Title: naa10 N-terminal amino-acid N(alpha)-acetyltransferase NatA in Danio rerio [Q7T3B8]

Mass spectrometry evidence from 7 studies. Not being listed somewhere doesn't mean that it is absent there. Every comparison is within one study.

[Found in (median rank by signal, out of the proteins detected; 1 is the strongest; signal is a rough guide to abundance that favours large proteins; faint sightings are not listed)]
  embryo | #750 of 3800 (1 study)
  larval trunk | #1400 of 5700 (1 study)
  PAC2 cells | #1700 of 6400 (1 study)
  liver | #1600 of 5200 (1 study)
  atrium | #1800 of 5300 (1 study)
  ventricle | #1700 of 5000 (1 study)
  sperm | #2400 of 4700 (1 study)

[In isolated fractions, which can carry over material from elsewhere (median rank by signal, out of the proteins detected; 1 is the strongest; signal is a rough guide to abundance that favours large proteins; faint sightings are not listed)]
  lens, cortex | #450 of 1600 (1 study)